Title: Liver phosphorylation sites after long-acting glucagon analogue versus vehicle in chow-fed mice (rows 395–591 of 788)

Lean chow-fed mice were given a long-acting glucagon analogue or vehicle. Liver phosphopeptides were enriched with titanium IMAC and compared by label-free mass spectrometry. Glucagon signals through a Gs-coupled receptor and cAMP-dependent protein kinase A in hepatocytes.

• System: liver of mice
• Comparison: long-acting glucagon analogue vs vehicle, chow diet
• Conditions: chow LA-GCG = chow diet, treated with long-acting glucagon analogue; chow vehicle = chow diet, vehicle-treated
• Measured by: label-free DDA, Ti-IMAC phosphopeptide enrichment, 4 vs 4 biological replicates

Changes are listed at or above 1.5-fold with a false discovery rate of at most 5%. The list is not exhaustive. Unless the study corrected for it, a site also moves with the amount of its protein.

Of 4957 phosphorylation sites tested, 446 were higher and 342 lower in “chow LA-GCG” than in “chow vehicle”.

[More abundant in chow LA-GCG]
• Acly S455 – ATP-citrate synthase [Q91V92] — 2.7×, 4/4 agree
• Phb1 S151 – Prohibitin 1 [P67778] — 2.7×, 4/4 agree
• Eps8l2 S720 – Epidermal growth factor receptor kinase substrate 8-like protein 2 [Q99K30] — 2.7×, 4/4 agree
• Cyp2c70 S127 – Cytochrome P450 2C70 [Q91W64] — 2.7×, 4/4 agree
• Shb S304 – SH2 domain-containing adapter protein B [Q6PD21] — 2.7×, 4/4 agree
• Phactr4 S148 – Phosphatase and actin regulator 4 [Q501J7] — 2.7×, 4/4 agree
• Ncbp1 T21 – Nuclear cap-binding protein subunit 1 [Q3UYV9] — 2.7×, 4/4 agree
• Dmgdh S639 – Dimethylglycine dehydrogenase, mitochondrial [Q9DBT9] — 2.7×, 4/4 agree
• Mff S131 – Mitochondrial fission factor [Q6PCP5] — 2.7×, 4/4 agree
• Nhsl3 S143 – NHS-like protein 3 [A2A7S8] — 2.6×, 4/4 agree
• Stx7 S129 – Syntaxin-7 [O70439] — 2.6×, 4/4 agree
• Cox6c S2 – Cytochrome c oxidase subunit 6C [Q9CPQ1] — 2.6×, 4/4 agree
• Kif21a S855 – Kinesin-like protein KIF21A [Q9QXL2] — 2.6×, 4/4 agree
• Atp5f1a S528 – ATP synthase F(1) complex subunit alpha, mitochondrial [Q03265] — 2.6×, 4/4 agree
• Dsp S177 and/or S178 – Desmoplakin [E9Q557] — 2.6×, 4/4 agree
• Bad S136 – Bcl2-associated agonist of cell death [Q61337] — 2.6×, 4/4 agree
• Ndrg2 S338 – Protein NDRG2 [Q9QYG0] — 2.6×, 4/4 agree
• Cmtm4 S194 – CKLF-like MARVEL transmembrane domain-containing protein 4 [Q8CJ61] — 2.6×, 4/4 agree
• Nectin3 S465 – Nectin-3 [Q9JLB9] — 2.6×, 4/4 agree
• Mat1a S96 – S-adenosylmethionine synthase isoform type-1 [Q91X83] — 2.6×, 4/4 agree
• Snx2 S185 – Sorting nexin-2 [Q9CWK8] — 2.6×, 4/4 agree
• Ccs S267 – Copper chaperone for superoxide dismutase [Q9WU84] — 2.5×, 4/4 agree
• Abcc3 S923 – ATP-binding cassette sub-family C member 3 [B2RX12] — 2.5×, 4/4 agree
• Cobll1 S794 – Cordon-bleu protein-like 1 [Q3UMF0] — 2.5×, 4/4 agree
• Ass1 S177 – Argininosuccinate synthase [P16460] — 2.5×, 4/4 agree
• Cps1 S896 – Carbamoyl-phosphate synthase [ammonia], mitochondrial [Q8C196] — 2.5×, 4/4 agree
• Kif1b S1487 – Kinesin-like protein KIF1B [Q60575] — 2.5×, 4/4 agree
• Bad S112 – Bcl2-associated agonist of cell death [Q61337] — 2.5×, 4/4 agree
• Larp1 S743 – La-related protein 1 [Q6ZQ58] — 2.5×, 4/4 agree
• Uox S168 – Uricase [P25688] — 2.5×, 4/4 agree
• Acbd5 S395 – Acyl-CoA-binding domain-containing protein 5 [Q5XG73] — 2.5×, 4/4 agree
• Bad S155 – Bcl2-associated agonist of cell death [Q61337] — 2.5×, 4/4 agree
• Ncbp1 S22 – Nuclear cap-binding protein subunit 1 [Q3UYV9] — 2.5×, 4/4 agree
• Nop56 S554 – Nucleolar protein 56 [Q9D6Z1] — 2.5×, 4/4 agree
• Ndufs8 S108 – NADH dehydrogenase [ubiquinone] iron-sulfur protein 8, mitochondrial [Q8K3J1] — 2.4×, 3/3 agree
• Larp4b S500 – La-related protein 4B [Q6A0A2] — 2.4×, 4/4 agree
• Aldh7a1 S84 – Alpha-aminoadipic semialdehyde dehydrogenase [Q9DBF1] — 2.4×, 4/4 agree
• Cat S21 – Catalase [P24270] — 2.4×, 4/4 agree
• Slc7a6os S156 – Probable RNA polymerase II nuclear localization protein SLC7A6OS [Q7TPE5] — 2.4×, 4/4 agree
• Sntb1 T73 – Beta-1-syntrophin [Q99L88] — 2.4×, 2/2 agree
• Sqstm1 T272 – Sequestosome-1 [Q64337] — 2.4×, 4/4 agree
• Knop1 S57 – Lysine-rich nucleolar protein 1 [Q9Z2Q2] — 2.4×, 4/4 agree
• Amacr S39 – Alpha-methylacyl-CoA racemase [O09174] — 2.4×, 4/4 agree
• Fth1 S114 – Ferritin heavy chain [P09528] — 2.4×, 3/3 agree
• Jup S665 – Junction plakoglobin [Q02257] — 2.4×, 4/4 agree
• Cobll1 S993 – Cordon-bleu protein-like 1 [Q3UMF0] — 2.4×, 4/4 agree
• Lmna S407 – Prelamin-A/C [P48678] — 2.4×, 4/4 agree
• Slc20a2 S259 – Sodium-dependent phosphate transporter 2 [Q80UP8] — 2.4×, 4/4 agree
• Cps1 S148 – Carbamoyl-phosphate synthase [ammonia], mitochondrial [Q8C196] — 2.4×, 4/4 agree
• Eif4ebp1 S100 – Eukaryotic translation initiation factor 4E-binding protein 1 [Q60876] — 2.4×, 3/3 agree
• Tst S143 – Thiosulfate sulfurtransferase [P52196] — 2.4×, 4/4 agree
• Aldh4a1 S43 – Delta-1-pyrroline-5-carboxylate dehydrogenase, mitochondrial [Q8CHT0] — 2.4×, 4/4 agree
• Snx12 S73 – Sorting nexin-12 [O70493] — 2.3×, 4/4 agree
• Plekhf2 S16 – Pleckstrin homology domain-containing family F member 2 [Q91WB4] — 2.3×, 4/4 agree
• Eif3a S584 – Eukaryotic translation initiation factor 3 subunit A [P23116] — 2.3×, 4/4 agree
• Ppp1r12a S994 – Protein phosphatase 1 regulatory subunit 12A [Q9DBR7] — 2.3×, 4/4 agree
• Ddhd2 S447 – Triacylglycerol hydrolase DDHD2 [Q80Y98] — 2.3×, 4/4 agree
• Fam53b S168 – Protein FAM53B [Q8BGR5] — 2.3×, 4/4 agree
• Abcb11 S703 – Bile salt export pump [Q9QY30] — 2.3×, 4/4 agree
• Atp5f1a S76 – ATP synthase F(1) complex subunit alpha, mitochondrial [Q03265] — 2.3×, 4/4 agree
• Sec61b S49 – Protein transport protein Sec61 subunit beta [Q9CQS8] — 2.3×, 4/4 agree
• Abcc2 S279 – ATP-binding cassette sub-family C member 2 [Q8VI47] — 2.3×, 4/4 agree
• Cldn1 S206 – Claudin-1 [O88551] — 2.3×, 4/4 agree
• Rpl19 S189 – Large ribosomal subunit protein eL19 [P84099] — 2.3×, 4/4 agree
• Clmn S419 – Calmin [Q8C5W0] — 2.3×, 4/4 agree
• Lzts3 T675 – Leucine zipper putative tumor suppressor 3 [A2AHG0] — 2.3×, 4/4 agree
• Sord S169 – Sorbitol dehydrogenase [Q64442] — 2.3×, 4/4 agree
• Shank2 S1334 – SH3 and multiple ankyrin repeat domains protein 2 [Q80Z38] — 2.3×, 4/4 agree
• Mia2 S1154 – Melanoma inhibitory activity protein 2 [Q91ZV0] — 2.3×, 4/4 agree
• Krt8 S37 – Keratin, type II cytoskeletal 8 [P11679] — 2.3×, 4/4 agree
• Slco2b1 S21 – Solute carrier organic anion transporter family member 2B1 [Q8BXB6] — 2.2×, 4/4 agree
• Irs1 Y608 – Insulin receptor substrate 1 [P35569] — 2.2×, 4/4 agree
• Usp6nl S584 – USP6 N-terminal-like protein [Q80XC3] — 2.2×, 4/4 agree
• Gpr107 S537 – Protein GPR107 [Q8BUV8] — 2.2×, 4/4 agree
• Map7d1 S118 – MAP7 domain-containing protein 1 [A2AJI0] — 2.2×, 3/3 agree
• Pi4k2a S462 – Phosphatidylinositol 4-kinase type 2-alpha [Q2TBE6] — 2.2×, 4/4 agree
• Clcc1 S58 – Chloride channel CLIC-like protein 1 [Q99LI2] — 2.2×, 4/4 agree
• Slc66a2 S110 – Solute carrier family 66 member 2 [Q80XM9] — 2.2×, 4/4 agree
• Cps1 S898 – Carbamoyl-phosphate synthase [ammonia], mitochondrial [Q8C196] — 2.2×, 4/4 agree
• Pkn2 S582 – Serine/threonine-protein kinase N2 [Q8BWW9] — 2.2×, 4/4 agree
• Ass1 S219 – Argininosuccinate synthase [P16460] — 2.2×, 4/4 agree
• Prrc2a S761 – Protein PRRC2A [Q7TSC1] — 2.2×, 4/4 agree
• Plcl2 S1114 – Inactive phospholipase C-like protein 2 [Q8K394] — 2.2×, 4/4 agree
• Pex14 S265 – Peroxisomal membrane protein PEX14 [Q9R0A0] — 2.2×, 4/4 agree
• Sorbs1 S432 – Sorbin and SH3 domain-containing protein 1 [Q62417] — 2.1×, 4/4 agree
• Itpr2 S1856 – Inositol 1,4,5-trisphosphate-gated calcium channel ITPR2 [Q9Z329] — 2.1×, 4/4 agree
• Ppp1r12a S299 – Protein phosphatase 1 regulatory subunit 12A [Q9DBR7] — 2.1×, 4/4 agree
• Irs1 S1139 – Insulin receptor substrate 1 [P35569] — 2.1×, 4/4 agree
• Plec S4396 – Plectin [Q9QXS1] — 2.1×, 4/4 agree
• Raf1 S43 – RAF proto-oncogene serine/threonine-protein kinase [Q99N57] — 2.1×, 4/4 agree
• Cps1 S1369 – Carbamoyl-phosphate synthase [ammonia], mitochondrial [Q8C196] — 2.1×, 4/4 agree
• Ahcy S2 – Adenosylhomocysteinase [P50247] — 2.1×, 3/3 agree
• Actb/Actg1/Acta1/… S323 – Actin, cytoplasmic 1 [P60710] — 2.1×, 4/4 agree
• Rmdn3 S83 – Regulator of microtubule dynamics protein 3 [Q3UJU9] — 2.1×, 4/4 agree
• Cldn14 S231 – Claudin-14 [Q9Z0S3] — 2.1×, 4/4 agree
• Myo18a S145 – Unconventional myosin-XVIIIa [Q9JMH9] — 2.1×, 4/4 agree
• Ahcy S183 – Adenosylhomocysteinase [P50247] — 2.1×, 4/4 agree
• Ftl1 S86 – Ferritin light chain 1 [P29391] — 2.1×, 4/4 agree
• Lsr S436 – Lipolysis-stimulated lipoprotein receptor [Q99KG5] — 2.1×, 4/4 agree

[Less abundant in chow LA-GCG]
• Alad S215 – Delta-aminolevulinic acid dehydratase [P10518] — 1.9×, 4/4 agree
• Sorbs2 S109 – Sorbin and SH3 domain-containing protein 2 [Q3UTJ2] — 1.9×, 4/4 agree
• Nsd3 S547 – Histone-lysine N-methyltransferase NSD3 [Q6P2L6] — 1.9×, 2/2 agree
• Hsph1 S810 – Heat shock protein 105 kDa [Q61699] — 1.9×, 4/4 agree
• Nrk S199 – Nik-related protein kinase [Q9R0G8] — 1.9×, 4/4 agree
• Adra1b S266 – Alpha-1B adrenergic receptor [P97717] — 1.9×, 3/3 agree
• Cyp4a10 S439 – Cytochrome P450 4A10 [O88833] — 1.9×, 2/2 agree
• Fgd6 S557 – FYVE, RhoGEF and PH domain-containing protein 6 [Q69ZL1] — 1.9×, 4/4 agree
• Cpox S101 – Oxygen-dependent coproporphyrinogen-III oxidase, mitochondrial [P36552] — 1.9×, 4/4 agree
• Snap23 S110 – Synaptosomal-associated protein 23 [O09044] — 1.9×, 4/4 agree
• Slc25a1 S157 – Tricarboxylate transport protein, mitochondrial [Q8JZU2] — 1.9×, 4/4 agree
• Sorbs2 S358 – Sorbin and SH3 domain-containing protein 2 [Q3UTJ2] — 1.9×, 4/4 agree
• Stbd1 S137 – Starch-binding domain-containing protein 1 [Q8C7E7] — 1.9×, 4/4 agree
• Pikfyve S1753 – 1-phosphatidylinositol 3-phosphate 5-kinase [Q9Z1T6] — 1.9×, 3/3 agree
• Eif4g2 S394 – Eukaryotic translation initiation factor 4 gamma 2 [Q62448] — 1.9×, 4/4 agree
• Bet1 S50 – BET1 homolog [O35623] — 1.9×, 4/4 agree
• Pgm1 T357 – Phosphoglucomutase-1 [Q9D0F9] — 1.9×, 3/3 agree
• Lrrfip2 S91 – Leucine-rich repeat flightless-interacting protein 2 [Q91WK0] — 1.9×, 4/4 agree
• Fyco1 T372 – FYVE and coiled-coil domain-containing protein 1 [Q8VDC1] — 1.9×, 4/4 agree
• Uchl3/Uchl4 S130 – Ubiquitin carboxyl-terminal hydrolase isozyme L3 [Q9JKB1] — 1.9×, 2/2 agree
• Nme1/Nme2 T94 – Nucleoside diphosphate kinase A [P15532] — 1.9×, 4/4 agree
• Lrba S1770 – Lipopolysaccharide-responsive and beige-like anchor protein [Q9ESE1] — 1.9×, 2/2 agree
• Lima1 S607 – LIM domain and actin-binding protein 1 [Q9ERG0] — 1.9×, 4/4 agree
• Slc43a2 S552 – Large neutral amino acids transporter small subunit 4 [Q8CGA3] — 1.9×, 3/3 agree
• Gys2 S627 – Glycogen [starch] synthase, liver [Q8VCB3] — 1.9×, 4/4 agree
• Snta1 S183 – Alpha-1-syntrophin [Q61234] — 1.9×, 3/3 agree
• Tpmt S2 – Thiopurine S-methyltransferase [O55060] — 1.8×, 4/4 agree
• Cyp3a13 S501 – Cytochrome P450 3A13 [Q64464] — 1.8×, 4/4 agree
• Rnf123 S675 – E3 ubiquitin-protein ligase RNF123 [Q5XPI3] — 1.8×, 4/4 agree
• Sorbs2 S40 – Sorbin and SH3 domain-containing protein 2 [Q3UTJ2] — 1.8×, 4/4 agree
• Srrm2 S1400 – Serine/arginine repetitive matrix protein 2 [Q8BTI8] — 1.8×, 4/4 agree
• Atg9a S18 – Autophagy-related protein 9A [Q68FE2] — 1.8×, 4/4 agree
• Ivns1abp S338 – Influenza virus NS1A-binding protein homolog [Q920Q8] — 1.8×, 4/4 agree
• Map4 S901 – Microtubule-associated protein 4 [P27546] — 1.8×, 2/2 agree
• Sec31a S801 – Protein transport protein Sec31A [Q3UPL0] — 1.8×, 3/3 agree
• Fhip1b S467 – FHF complex subunit HOOK-interacting protein 1B [Q3U2I3] — 1.8×, 4/4 agree
• Palmd S321 – Palmdelphin [Q9JHU2] — 1.8×, 3/3 agree
• Map4 S1046 – Microtubule-associated protein 4 [P27546] — 1.8×, 4/4 agree
• Lipe S559 – Hormone-sensitive lipase [P54310] — 1.8×, 4/4 agree
• Prpsap2 S227 – Phosphoribosyl pyrophosphate synthase-associated protein 2 [Q8R574] — 1.8×, 4/4 agree
• Gpx1 S32 – Glutathione peroxidase 1 [P11352] — 1.8×, 4/4 agree
• Wdr4 S397 – tRNA (guanine-N(7)-)-methyltransferase non-catalytic subunit WDR4 [Q9EP82] — 1.8×, 4/4 agree
• Scfd1 S300 – Sec1 family domain-containing protein 1 [Q8BRF7] — 1.8×, 4/4 agree
• Hectd1 S1576 – E3 ubiquitin-protein ligase HECTD1 [Q69ZR2] — 1.8×, 3/3 agree
• Sorbs1 S62 – Sorbin and SH3 domain-containing protein 1 [Q62417] — 1.8×, 3/3 agree
• Tjp3 S343 – Tight junction protein ZO-3 [Q9QXY1] — 1.8×, 4/4 agree
• Zbp1 S384 – Z-DNA-binding protein 1 [Q9QY24] — 1.8×, 2/2 agree
• Retreg3 S26 – Reticulophagy regulator 3 [Q9CQV4] — 1.8×, 4/4 agree
• Znf638 S606 – Zinc finger protein 638 [Q61464] — 1.8×, 4/4 agree
• Ibtk S1046 – Inhibitor of Bruton tyrosine kinase [Q6ZPR6] — 1.8×, 4/4 agree
• Tnks1bp1 S1131 – 182 kDa tankyrase-1-binding protein [P58871] — 1.8×, 4/4 agree
• Sorbs2 S325 – Sorbin and SH3 domain-containing protein 2 [Q3UTJ2] — 1.8×, 4/4 agree
• Wdr44 S563 – WD repeat-containing protein 44 [Q6NVE8] — 1.8×, 4/4 agree
• Ddt S90 – D-dopachrome decarboxylase [O35215] — 1.8×, 4/4 agree
• Egfr T695 – Epidermal growth factor receptor [Q01279] — 1.8×, 4/4 agree
• Map2k2 S295 – Dual specificity mitogen-activated protein kinase kinase 2 [Q63932] — 1.8×, 4/4 agree
• Pitpnm2 S630 – Membrane-associated phosphatidylinositol transfer protein 2 [Q6ZPQ6] — 1.8×, 4/4 agree
• Bhmt S333 – Betaine--homocysteine S-methyltransferase 1 [O35490] — 1.8×, 4/4 agree
• Pts S27 – 6-pyruvoyl tetrahydrobiopterin synthase [Q9R1Z7] — 1.8×, 4/4 agree
• Cltc T394 – Clathrin heavy chain 1 [Q68FD5] — 1.7×, 4/4 agree
• Fam114a1 T197 – Protein Noxp20 [Q9D281] — 1.7×, 3/3 agree
• Ppfibp1 S538 – Liprin-beta-1 [Q8C8U0] — 1.7×, 4/4 agree
• Bcas3 S869 – BCAS3 microtubule associated cell migration factor [Q8CCN5] — 1.7×, 4/4 agree
• Fndc3a S203 – Fibronectin type-III domain-containing protein 3A [Q8BX90] — 1.7×, 4/4 agree
• Ilf3 T67 – Interleukin enhancer-binding factor 3 [Q9Z1X4] — 1.7×, 4/4 agree
• Rrbp1 S1162 – Ribosome-binding protein 1 [Q99PL5] — 1.7×, 4/4 agree
• Wdr77 T5 – Methylosome protein WDR77 [Q99J09] — 1.7×, 4/4 agree
• Sptbn1 S2137 – Spectrin beta chain, non-erythrocytic 1 [Q62261] — 1.7×, 4/4 agree
• Ssh3 S9 – Protein phosphatase Slingshot homolog 3 [Q8K330] — 1.7×, 4/4 agree
• Bcr S461 – Breakpoint cluster region protein [Q6PAJ1] — 1.7×, 4/4 agree
• Zfpl1 S189 – Zinc finger protein-like 1 [Q9DB43] — 1.7×, 4/4 agree
• Map1s S462 – Microtubule-associated protein 1S [Q8C052] — 1.7×, 4/4 agree
• Arfgef2 S227 – Brefeldin A-inhibited guanine nucleotide-exchange protein 2 [A2A5R2] — 1.7×, 4/4 agree
• Rab6a S184 – Ras-related protein Rab-6A [P35279] — 1.7×, 4/4 agree
• Fndc3a S213 – Fibronectin type-III domain-containing protein 3A [Q8BX90] — 1.7×, 4/4 agree
• Fbxl20 T417 – F-box/LRR-repeat protein 20 [Q9CZV8] — 1.7×, 4/4 agree
• FAM120A T426 – Constitutive coactivator of PPAR-gamma-like protein 1 [Q6A0A9] — 1.7×, 4/4 agree
• Erc1 S21 – ELKS/Rab6-interacting/CAST family member 1 [Q99MI1] — 1.7×, 4/4 agree
• Arfgef2 S218 – Brefeldin A-inhibited guanine nucleotide-exchange protein 2 [A2A5R2] — 1.7×, 4/4 agree
• Gsta3 S46 – Glutathione S-transferase A3 [P30115] — 1.7×, 3/3 agree
• Fam83h S522 – Protein FAM83H [Q148V8] — 1.7×, 4/4 agree
• Scp2 S8 – Sterol carrier protein 2 [P32020] — 1.7×, 4/4 agree
• Nfix S268 – Nuclear factor 1 X-type [P70257] — 1.7×, 4/4 agree
• Gys2 S8 – Glycogen [starch] synthase, liver [Q8VCB3] — 1.7×, 4/4 agree
• Cnot2 S165 – CCR4-NOT transcription complex subunit 2 [Q8C5L3] — 1.7×, 4/4 agree
• Mta1 S449 – Metastasis-associated protein MTA1 [Q8K4B0] — 1.7×, 4/4 agree
• Mtss1 T262 – Protein MTSS 1 [Q8R1S4] — 1.7×, 2/2 agree
• Eps15l1 S255 – Epidermal growth factor receptor substrate 15-like 1 [Q60902] — 1.7×, 4/4 agree
• Reep4 S152 – Receptor expression-enhancing protein 4 [Q8K072] — 1.7×, 4/4 agree
• Fam83h S835 – Protein FAM83H [Q148V8] — 1.7×, 4/4 agree
• Srrm2 S1927 – Serine/arginine repetitive matrix protein 2 [Q8BTI8] — 1.7×, 4/4 agree
• Shroom2 S318 – Protein Shroom2 [A2ALU4] — 1.7×, 4/4 agree
• Tacc2 S510 – Transforming acidic coiled-coil-containing protein 2 [Q9JJG0] — 1.6×, 4/4 agree
• Tjp2 S239 – Tight junction protein 2 [Q9Z0U1] — 1.6×, 4/4 agree
• Krt8 S280 – Keratin, type II cytoskeletal 8 [P11679] — 1.6×, 4/4 agree
• Csnk1d T355 – Casein kinase I isoform delta [Q9DC28] — 1.6×, 2/2 agree
• Bnip3l S64 – BCL2/adenovirus E1B 19 kDa protein-interacting protein 3-like [Q9Z2F7] — 1.6×, 4/4 agree
• Habp4 S108 – Intracellular hyaluronan-binding protein 4 [Q9JKS5] — 1.6×, 3/3 agree